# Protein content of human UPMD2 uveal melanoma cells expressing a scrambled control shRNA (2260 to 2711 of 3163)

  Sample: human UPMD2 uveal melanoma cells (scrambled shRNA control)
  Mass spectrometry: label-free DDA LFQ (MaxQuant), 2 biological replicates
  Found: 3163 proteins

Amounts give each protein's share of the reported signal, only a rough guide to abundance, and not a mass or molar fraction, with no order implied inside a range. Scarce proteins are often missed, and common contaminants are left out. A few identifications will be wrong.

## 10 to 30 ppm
AASS (Alpha-aminoadipic semialdehyde synthase, mitochondrial); ABCC2 (ATP-binding cassette sub-family C member 2); ABRAXAS2 (BRISC complex subunit Abraxas 2); ACBD5 (Acyl-CoA-binding domain-containing protein 5); ACOT1 (Acyl-coenzyme A thioesterase 1); ACSF2 (Medium-chain acyl-CoA ligase ACSF2, mitochondrial); ADAM10 (Disintegrin and metalloproteinase domain-containing protein 10); ADAM23 (Disintegrin and metalloproteinase domain-containing protein 23); ADGRE5 (Adhesion G protein-coupled receptor E5); ADNP (Activity-dependent neuroprotector homeobox protein); AFG2A (ATPase family gene 2 protein homolog A).
AGFG1 (Arf-GAP domain and FG repeat-containing protein 1); AKAP12 (A-kinase anchor protein 12); AKAP8L (A-kinase anchor protein 8-like); AKT1 (RAC-alpha serine/threonine-protein kinase); ALAD (Delta-aminolevulinic acid dehydratase); AP5Z1 (AP-5 complex subunit zeta-1); APPL1 (DCC-interacting protein 13-alpha); ARFGAP2 (ADP-ribosylation factor GTPase-activating protein 2); ARHGEF11 (Rho guanine nucleotide exchange factor 11); ARID1A (AT-rich interactive domain-containing protein 1A); ARMT1 (Damage-control phosphatase ARMT1).
ATAD1 (Outer mitochondrial transmembrane helix translocase); ATM (Serine-protein kinase ATM); ATP5MF (ATP synthase F(0) complex subunit f, mitochondrial); ATP5MK (ATP synthase F(0) complex subunit k, mitochondrial); ATP6V0A2 (V-type proton ATPase 116 kDa subunit a 2); ATRX (Transcriptional regulator ATRX); ATXN2 (Ataxin-2); BANF1 (Barrier-to-autointegration factor); BASP1 (Brain acid soluble protein 1); BCAT2 (Branched-chain-amino-acid aminotransferase, mitochondrial); BIN1 (Myc box-dependent-interacting protein 1).
BIRC6 (Dual E2 ubiquitin-conjugating enzyme/E3 ubiquitin-protein ligase BIRC6); BMS1 (Ribosome biogenesis protein BMS1 homolog); BRAT1 (Integrator complex assembly factor BRAT1); C2CD5 (C2 domain-containing protein 5); CD47 (Leukocyte surface antigen CD47); CDC73 (Parafibromin); CDK12 (Cyclin-dependent kinase 12); CDK6 (Cyclin-dependent kinase 6); CDS2 (Phosphatidate cytidylyltransferase 2); CEP170 (Centrosomal protein of 170 kDa); CHD2 (Chromodomain-helicase-DNA-binding protein 2).
CHMP6 (Charged multivesicular body protein 6); CLASP2 (CLIP-associating protein 2); CLIC2 (Chloride intracellular channel protein 2); CLPP (ATP-dependent Clp protease proteolytic subunit, mitochondrial); CLPTM1L (Lipid scramblase CLPTM1L); CLTCL1 (Clathrin heavy chain 2); CNOT10 (CCR4-NOT transcription complex subunit 10); CNPY3 (Protein canopy homolog 3); COG5 (Conserved oligomeric Golgi complex subunit 5); COL18A1 (Collagen alpha-1(XVIII) chain); COL6A1 (Collagen alpha-1(VI) chain).
COQ6 (Ubiquinone biosynthesis monooxygenase COQ6, mitochondrial); COTL1 (Coactosin-like protein); COX20 (Cytochrome c oxidase assembly protein COX20, mitochondrial); COX6C (Cytochrome c oxidase subunit 6C); COX7A2 (Cytochrome c oxidase subunit 7A2, mitochondrial); CTCF (Transcriptional repressor CTCF); CUL4A (Cullin-4A); DBT (Lipoamide acyltransferase component of branched-chain alpha-keto acid dehydrogenase complex, mitochondrial); DCTN4 (Dynactin subunit 4); DDR2 (Discoidin domain-containing receptor 2); DDX47 (Probable ATP-dependent RNA helicase DDX47).
DDX54 (ATP-dependent RNA helicase DDX54); DHRS7B (Dehydrogenase/reductase SDR family member 7B); DHX38 (Pre-mRNA-splicing factor ATP-dependent RNA helicase PRP16); DIAPH2 (Protein diaphanous homolog 2); DNAAF5 (Dynein axonemal assembly factor 5); DNTTIP2 (Deoxynucleotidyltransferase terminal-interacting protein 2); DSP (Desmoplakin); DYNC2H1 (Cytoplasmic dynein 2 heavy chain 1); DYNLRB1/DYNLRB2 (Dynein light chain roadblock-type 1); DYRK1A (Dual specificity tyrosine-phosphorylation-regulated kinase 1A); EBP (3-beta-hydroxysteroid-Delta(8),Delta(7)-isomerase).
EDC3 (Enhancer of mRNA-decapping protein 3); ELOB (Elongin-B); EMG1 (Ribosomal RNA small subunit methyltransferase NEP1); ENOPH1 (Enolase-phosphatase E1); EP300 (Histone acetyltransferase p300); EPHA2 (Ephrin type-A receptor 2); EXD2 (Exonuclease 3'-5' domain-containing protein 2); EXOSC2 (Exosome complex component RRP4); EXOSC5 (Exosome complex component RRP46); FAM50A (Protein FAM50A); FAM98A (Protein FAM98A).
FARP1 (FERM, ARHGEF and pleckstrin domain-containing protein 1); FARS2 (Phenylalanine--tRNA ligase, mitochondrial); FAT1 (Protocadherin Fat 1); FHL1 (Four and a half LIM domains protein 1); FIP1L1 (Pre-mRNA 3'-end-processing factor FIP1); FMR1 (Fragile X messenger ribonucleoprotein 1); FN3K (Fructosamine-3-kinase); FN3KRP (Ketosamine-3-kinase); FNTA (Protein farnesyltransferase/geranylgeranyltransferase type-1 subunit alpha); FTO (Alpha-ketoglutarate-dependent dioxygenase FTO); GATAD2B (Transcriptional repressor p66-beta).
GHDC (GH3 domain-containing protein); GLA (Alpha-galactosidase A); GM2A (Ganglioside GM2 activator); GMFB (Glia maturation factor beta); GMPPA (Mannose-1-phosphate guanylyltransferase regulatory subunit alpha); GNAI3 (Guanine nucleotide-binding protein G(i) subunit alpha-3); GNG12 (Guanine nucleotide-binding protein G(I)/G(S)/G(O) subunit gamma-12); GNPTAB (N-acetylglucosamine-1-phosphotransferase subunits alpha/beta); GOLGA4 (Golgin subfamily A member 4); GPAA1 (GPI-anchor transamidase component GPAA1); GPR89B/GPR89A (Golgi pH regulator B).
GPX1 (Glutathione peroxidase 1); GRSF1 (G-rich sequence factor 1); GSTM2 (Glutathione S-transferase Mu 2); GUSB (Beta-glucuronidase); H1-10 (Histone H1.10); H2AC21 (Histone H2A type 2-B); H3C1/H3-4 (Histone H3.1); HDAC6 (Protein deacetylase HDAC6); HEATR3 (HEAT repeat-containing protein 3); HEATR5A (HEAT repeat-containing protein 5A); HINT2 (Adenosine 5'-monophosphoramidase HINT2).
HOOK3 (Protein Hook homolog 3); HPRT1 (Hypoxanthine-guanine phosphoribosyltransferase); HSDL1 (Inactive hydroxysteroid dehydrogenase-like protein 1); IBA57 (Iron-sulfur cluster assembly factor IBA57, mitochondrial); IDI1 (Isopentenyl-diphosphate Delta-isomerase 1); IKBIP (Inhibitor of nuclear factor kappa-B kinase-interacting protein); INPP4B (Inositol polyphosphate 4-phosphatase type II); INTS1 (Integrator complex subunit 1); IPO13 (Importin-13); KCTD15 (BTB/POZ domain-containing protein KCTD15); KIF13B (Kinesin-like protein KIF13B).
KRI1 (Protein KRI1 homolog); KYAT3 (Kynurenine--oxoglutarate transaminase 3); LAMTOR3 (Ragulator complex protein LAMTOR3); LARP7 (La-related protein 7); LEMD3 (Inner nuclear membrane protein Man1); LLGL1 (Lethal(2) giant larvae protein homolog 1); LMBRD1 (Lysosomal cobalamin transport escort protein LMBD1); LPIN1 (Phosphatidate phosphatase LPIN1); LRRC40 (Leucine-rich repeat-containing protein 40); LSG1 (Large subunit GTPase 1 homolog); LYPLA2 (Acyl-protein thioesterase 2).
MAGT1 (Dolichyl-diphosphooligosaccharide--protein glycosyltransferase subunit MAGT1); MAK16 (Protein MAK16 homolog); MAP2K1 (Dual specificity mitogen-activated protein kinase kinase 1); MAPKAPK2 (MAP kinase-activated protein kinase 2); MAPRE2 (Microtubule-associated protein RP/EB family member 2); MAVS (Mitochondrial antiviral-signaling protein); MCMBP (Mini-chromosome maintenance complex-binding protein); METTL1 (tRNA (guanine-N(7)-)-methyltransferase); MIX23 (Protein MIX23); MLYCD (Malonyl-CoA decarboxylase, mitochondrial); MPDZ (Multiple PDZ domain protein).
MRI1 (Methylthioribose-1-phosphate isomerase); MRPL17 (Large ribosomal subunit protein bL17m); MRPL3 (Large ribosomal subunit protein uL3m); MRPL40 (Large ribosomal subunit protein mL40); MRPL48 (Large ribosomal subunit protein mL48); MRPL49 (Large ribosomal subunit protein mL49); MRPS18A (Large ribosomal subunit protein mL66); MRPS31 (Small ribosomal subunit protein mS31); MRPS34 (Small ribosomal subunit protein mS34); MRTO4 (mRNA turnover protein 4 homolog); MT-ND4 (NADH-ubiquinone oxidoreductase chain 4).
MTHFS (5-formyltetrahydrofolate cyclo-ligase); MTIF2 (Translation initiation factor IF-2, mitochondrial); MTMR6 (Phosphatidylinositol-3,5-bisphosphate 3-phosphatase MTMR6); MTPAP (Poly(A) RNA polymerase, mitochondrial); MYCBP2 (E3 ubiquitin-protein ligase MYCBP2); NAA16 (N-alpha-acetyltransferase 16, NatA auxiliary subunit); NCAPG (Condensin complex subunit 3); NDUFA6 (NADH dehydrogenase [ubiquinone] 1 alpha subcomplex subunit 6); NDUFB3 (NADH dehydrogenase [ubiquinone] 1 beta subcomplex subunit 3); NDUFS6 (NADH dehydrogenase [ubiquinone] iron-sulfur protein 6, mitochondrial); NELFE (Negative elongation factor E).
NFKB1 (Nuclear factor NF-kappa-B p105 subunit); NFS1 (Cysteine desulfurase); NHP2 (H/ACA ribonucleoprotein complex subunit 2); NLE1 (Notchless protein homolog 1); NOC4L (Nucleolar complex protein 4 homolog); NOP14 (Nucleolar protein 14); NPC2 (NPC intracellular cholesterol transporter 2); NT5C2 (Cytosolic purine 5'-nucleotidase); NTMT1 (N-terminal Xaa-Pro-Lys N-methyltransferase 1); NUP50 (Nuclear pore complex protein Nup50); NUP54 (Nucleoporin p54).
NXN (Nucleoredoxin); OCA2 (P protein); OGA (Protein O-GlcNAcase); OSBPL9 (Oxysterol-binding protein-related protein 9); OTUD6B (Deubiquitinase OTUD6B); OTULIN (Ubiquitin thioesterase otulin); OXSR1 (Serine/threonine-protein kinase OSR1); P4HA2 (Prolyl 4-hydroxylase subunit alpha-2); PAAF1 (Proteasomal ATPase-associated factor 1); PCNP (PEST proteolytic signal-containing nuclear protein); PDHX (Pyruvate dehydrogenase protein X component, mitochondrial).
PDLIM5 (PDZ and LIM domain protein 5); PHPT1 (14 kDa phosphohistidine phosphatase); PIN1 (Peptidyl-prolyl cis-trans isomerase NIMA-interacting 1); PIP4K2B (Phosphatidylinositol 5-phosphate 4-kinase type-2 beta); PIP5K1A (Phosphatidylinositol 4-phosphate 5-kinase type-1 alpha); PITHD1 (PITH domain-containing protein 1); PKN1 (Serine/threonine-protein kinase N1); PLCB2 (1-phosphatidylinositol 4,5-bisphosphate phosphodiesterase beta-2); PLEKHA5 (Pleckstrin homology domain-containing family A member 5); POGZ (Pogo transposable element with ZNF domain); POLR2E (DNA-directed RNA polymerases I, II, and III subunit RPABC1).
PPCS (Phosphopantothenate--cysteine ligase); PPP1R8 (Nuclear inhibitor of protein phosphatase 1); PPP4R3A (Serine/threonine-protein phosphatase 4 regulatory subunit 3A); PPT2 (Lysosomal thioesterase PPT2); PRKAG1 (5'-AMP-activated protein kinase subunit gamma-1); PRPSAP1 (Phosphoribosyl pyrophosphate synthase-associated protein 1); PRRC2A (Protein PRRC2A); PSMG1 (Proteasome assembly chaperone 1); PTBP3 (Polypyrimidine tract-binding protein 3); PTDSS1 (Phosphatidylserine synthase 1); PTPN12 (Tyrosine-protein phosphatase non-receptor type 12).
PUM1 (Pumilio homolog 1); PUM3 (Pumilio homolog 3); QKI (KH domain-containing RNA-binding protein QKI); QSOX2 (Sulfhydryl oxidase 2); QTRT2 (Queuine tRNA-ribosyltransferase accessory subunit 2); RAB27A (Ras-related protein Rab-27A); RABGEF1 (Rab5 GDP/GTP exchange factor); RAD23A (UV excision repair protein RAD23 homolog A); RALB (Ras-related protein Ral-B); RANBP9 (Ran-binding protein 9); RASA1 (Ras GTPase-activating protein 1).
RASA2 (Ras GTPase-activating protein 2); RBM10 (RNA-binding protein 10); RBM19 (Probable RNA-binding protein 19); RBM28 (RNA-binding protein 28); RDH14 (Retinol dehydrogenase 14); RFC1 (Replication factor C subunit 1); RGPD3 (RanBP2-like and GRIP domain-containing protein 3); RHOG (Rho-related GTP-binding protein RhoG); RIDA (2-iminobutanoate/2-iminopropanoate deaminase); RIOX1 (Ribosomal oxygenase 1); RNF20 (E3 ubiquitin-protein ligase BRE1A).
RPF2 (Ribosome production factor 2 homolog); RPL37A (Large ribosomal subunit protein eL43); RPP30 (Ribonuclease P protein subunit p30); RRM2B (Ribonucleoside-diphosphate reductase subunit M2 B); RRP1 (Ribosomal RNA processing protein 1 homolog A); RRP1B (Ribosomal RNA processing protein 1 homolog B); RTN2 (Reticulon-2); SAFB (Scaffold attachment factor B1); SCAMP1 (Secretory carrier-associated membrane protein 1); SDC4 (Syndecan-4); SDF4 (45 kDa calcium-binding protein).
SEPTIN5 (Septin-5); SETD3 (Actin-histidine N-methyltransferase); SGTB (Small glutamine-rich tetratricopeptide repeat-containing protein beta); SH3GL1 (Endophilin-A2); SH3KBP1 (SH3 domain-containing kinase-binding protein 1); SHFL (Shiftless antiviral inhibitor of ribosomal frameshifting protein); SIGMAR1 (Sigma non-opioid intracellular receptor 1); SIK2 (Serine/threonine-protein kinase SIK2); SIRT5 (NAD-dependent protein deacylase sirtuin-5, mitochondrial); SLC2A4 (Solute carrier family 2, facilitated glucose transporter member 4); SLC35B2 (Adenosine 3'-phospho 5'-phosphosulfate transporter 1).
SMAP (Small acidic protein); SMG1 (Serine/threonine-protein kinase SMG1); SNRPF (Small nuclear ribonucleoprotein F); SPCS2 (Signal peptidase complex subunit 2); SRP19 (Signal recognition particle 19 kDa protein); SRPRA (Signal recognition particle receptor subunit alpha); SRSF4 (Serine/arginine-rich splicing factor 4); STX12 (Syntaxin-12); STXBP3 (Syntaxin-binding protein 3); SUMO1 (Small ubiquitin-related modifier 1); SUN2 (SUN domain-containing protein 2).
SUPV3L1 (ATP-dependent RNA helicase SUPV3L1, mitochondrial); SYNGR1 (Synaptogyrin-1); TBC1D17 (TBC1 domain family member 17); TBC1D24 (TBC1 domain family member 24); TBC1D9B (TBC1 domain family member 9B); TCIRG1 (V-type proton ATPase 116 kDa subunit a 3); TES (Testin); TFAM (Transcription factor A, mitochondrial); TFAP2A (Transcription factor AP-2-alpha); TFG (Protein TFG); TIMM13 (Mitochondrial import inner membrane translocase subunit Tim13).
TIMM9 (Mitochondrial import inner membrane translocase subunit Tim9); TMEM214 (Transmembrane protein 214); TMEM87A (Transmembrane protein 87A); TMTC3 (Protein O-mannosyl-transferase TMTC3); TMX4 (Thioredoxin-related transmembrane protein 4); TOR1AIP2 (Torsin-1A-interacting protein 2); TRA2A (Transformer-2 protein homolog alpha); TRIM26 (Tripartite motif-containing protein 26); TRIM33 (E3 ubiquitin-protein ligase TRIM33); TRMT1L (tRNA (guanine(27)-N(2))-dimethyltransferase); TSPO (Translocator protein).
TTC17 (Tetratricopeptide repeat protein 17); UBE2D3 (Ubiquitin-conjugating enzyme E2 D3); UBE2I (SUMO-conjugating enzyme UBC9); UBE2L3 (Ubiquitin-conjugating enzyme E2 L3); UBE4A (Ubiquitin conjugation factor E4 A); UBXN7 (UBX domain-containing protein 7); UFM1 (Ubiquitin-fold modifier 1); UQCR10 (Cytochrome b-c1 complex subunit 9); UTP14A (U3 small nucleolar RNA-associated protein 14 homolog A); UTP18 (U3 small nucleolar RNA-associated protein 18 homolog); UTP4 (U3 small nucleolar RNA-associated protein 4 homolog).
UTP6 (U3 small nucleolar RNA-associated protein 6 homolog); VAMP3 (Vesicle-associated membrane protein 3); VAV2 (Guanine nucleotide exchange factor VAV2); VPS41 (Vacuolar protein sorting-associated protein 41 homolog); VPS50 (Syndetin); WBP11 (WW domain-binding protein 11); WDR46 (WD repeat-containing protein 46); WDR48 (WD repeat-containing protein 48); WDR55 (WD repeat-containing protein 55); WDR6 (tRNA (34-2'-O)-methyltransferase regulator WDR6); WDR77 (Methylosome protein WDR77).
WFS1 (Wolframin); YTHDC2 (3'-5' RNA helicase YTHDC2); YTHDF2 (YTH domain-containing family protein 2); ZC3H11A (Zinc finger CCCH domain-containing protein 11A); ZFYVE26 (Zinc finger FYVE domain-containing protein 26); ZPR1 (Zinc finger protein ZPR1); ZYX (Zyxin).

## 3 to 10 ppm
AACS (Acetoacetyl-CoA synthetase); ACTR1B (Beta-centractin); AKT2 (RAC-beta serine/threonine-protein kinase); ARF6 (ADP-ribosylation factor 6); ARFGAP1 (ADP-ribosylation factor GTPase-activating protein 1); ARIH1 (E3 ubiquitin-protein ligase ARIH1); ARL1 (ADP-ribosylation factor-like protein 1); ARL8A (ADP-ribosylation factor-like protein 8A); ARPC5L (Actin-related protein 2/3 complex subunit 5-like protein); ATG7 (Ubiquitin-like modifier-activating enzyme ATG7); ATL2 (Atlastin-2); ATP6V0C (V-type proton ATPase 16 kDa proteolipid subunit c); C3 (Complement C3); CCDC93 (Coiled-coil domain-containing protein 93); CDK9 (Cyclin-dependent kinase 9); CHD1 (Chromodomain-helicase-DNA-binding protein 1); CHMP2A (Charged multivesicular body protein 2a); CHP1 (Calcineurin B homologous protein 1).
CIAO1 (Probable cytosolic iron-sulfur protein assembly protein CIAO1); CNNM3 (Metal transporter CNNM3); COG3 (Conserved oligomeric Golgi complex subunit 3); CRIP2 (Cysteine-rich protein 2); CUL7 (Cullin-7); CYFIP2 (Cytoplasmic FMR1-interacting protein 2); DAG1 (Dystroglycan 1); DCAF13 (DDB1- and CUL4-associated factor 13); DDRGK1 (DDRGK domain-containing protein 1); DHCR24 (Delta(24)-sterol reductase); DHX16 (Pre-mRNA-splicing factor ATP-dependent RNA helicase DHX16); ERLIN1 (Erlin-1); EXOSC9 (Exosome complex component RRP45); F8A1 (40-kDa huntingtin-associated protein); FCSK (L-fucose kinase); FHIP2A (FHF complex subunit HOOK interacting protein 2A); FMN1 (Formin-1); FOXK1 (Forkhead box protein K1).
GALT (Galactose-1-phosphate uridylyltransferase); GLYR1 (Cytokine-like nuclear factor N-PAC); GNB4 (Guanine nucleotide-binding protein subunit beta-4); GNL2 (Nucleolar GTP-binding protein 2); GSK3A (Glycogen synthase kinase-3 alpha); GSK3B (Glycogen synthase kinase-3 beta); GTF2F2 (General transcription factor IIF subunit 2); GTPBP6 (Putative GTP-binding protein 6); HDAC4 (Histone deacetylase 4); HDDC2 (5'-deoxynucleotidase HDDC2); HDHD2 (Haloacid dehalogenase-like hydrolase domain-containing protein 2); HEXIM1 (Protein HEXIM1); HMGN2 (Non-histone chromosomal protein HMG-17); HPGD (15-hydroxyprostaglandin dehydrogenase [NAD(+)]); IGF2BP2 (Insulin-like growth factor 2 mRNA-binding protein 2); INTS10 (Integrator complex subunit 10); INTS7 (Integrator complex subunit 7); IREB2 (Iron-responsive element-binding protein 2).
ITFG1 (T-cell immunomodulatory protein); LARP4 (La-related protein 4); LARS2 (Leucine--tRNA ligase, mitochondrial); LMAN2L (VIP36-like protein); LNPEP (Leucyl-cystinyl aminopeptidase); LRRC4B (Leucine-rich repeat-containing protein 4B); MCM3AP (Germinal-center associated nuclear protein); MED17 (Mediator of RNA polymerase II transcription subunit 17); MESD (LRP chaperone MESD); MGAT1 (Alpha-1,3-mannosyl-glycoprotein 2-beta-N-acetylglucosaminyltransferase); MROH1 (Maestro heat-like repeat-containing protein family member 1); MSTO1 (Protein misato homolog 1); MTMR10 (Myotubularin-related protein 10); NCAPH (Condensin complex subunit 2); NDUFA11 (NADH dehydrogenase [ubiquinone] 1 alpha subcomplex subunit 11); NDUFAF4 (NADH dehydrogenase [ubiquinone] 1 alpha subcomplex assembly factor 4); NEDD4 (E3 ubiquitin-protein ligase NEDD4); NEFH (Neurofilament heavy polypeptide).
OSGEPL1 (tRNA N6-adenosine threonylcarbamoyltransferase, mitochondrial); PAK4 (Serine/threonine-protein kinase PAK 4); PARN (Poly(A)-specific ribonuclease PARN); PCYT2 (Ethanolamine-phosphate cytidylyltransferase); PDF (Peptide deformylase, mitochondrial); PGP (Glycerol-3-phosphate phosphatase); PIK3C3 (Phosphatidylinositol 3-kinase catalytic subunit type 3); PLA2G4A (Cytosolic phospholipase A2); PPID (Peptidyl-prolyl cis-trans isomerase D); PPP4C (Serine/threonine-protein phosphatase 4 catalytic subunit); PPP4R2 (Serine/threonine-protein phosphatase 4 regulatory subunit 2); PRRC1 (Protein PRRC1); RAB34 (Ras-related protein Rab-34); RCL1 (RNA 3'-terminal phosphate cyclase-like protein); RIF1 (Telomere-associated protein RIF1); RPAP1 (RNA polymerase II-associated protein 1); RPAP3 (RNA polymerase II-associated protein 3); SAMD9 (Sterile alpha motif domain-containing protein 9).
SBF1 (Myotubularin-related protein 5); SCARB1 (Scavenger receptor class B member 1); SHPK (Sedoheptulokinase); SLC15A4 (Solute carrier family 15 member 4); SLC35A4 (SLC35A4 upstream open reading frame protein); SLC38A1 (Sodium-coupled neutral amino acid symporter 1); SMARCB1 (SWI/SNF-related matrix-associated actin-dependent regulator of chromatin subfamily B member 1); SMG8 (Nonsense-mediated mRNA decay factor SMG8); SMYD3 (Histone-lysine N-methyltransferase SMYD3); SPARC (SPARC); SRPK2 (SRSF protein kinase 2); SRRM2 (Serine/arginine repetitive matrix protein 2); STK24 (Serine/threonine-protein kinase 24); STRN (Striatin); THOC6 (THO complex subunit 6); TMED1 (Transmembrane emp24 domain-containing protein 1); TMED4 (Transmembrane emp24 domain-containing protein 4); TNPO2 (Transportin-2).
TRAPPC12 (Trafficking protein particle complex subunit 12); TRAPPC3 (Trafficking protein particle complex subunit 3); TSC2 (Tuberin); TUBGCP2 (Gamma-tubulin complex component 2); TUBGCP3 (Gamma-tubulin complex component 3); UBR1 (E3 ubiquitin-protein ligase UBR1); UBR2 (E3 ubiquitin-protein ligase UBR2); UBXN6 (UBX domain-containing protein 6); UFSP2 (Ufm1-specific protease 2); UGGT2 (UDP-glucose:glycoprotein glucosyltransferase 2); UQCRQ (Cytochrome b-c1 complex subunit 8); VPS25 (Vacuolar protein-sorting-associated protein 25); WDR13 (WD repeat-containing protein 13); XAB2 (Pre-mRNA-splicing factor SYF1); YY1 (Transcriptional repressor protein YY1); ZC3H15 (Zinc finger CCCH domain-containing protein 15); ZC3H7A (Zinc finger CCCH domain-containing protein 7A); ZRANB2 (Zinc finger Ran-binding domain-containing protein 2).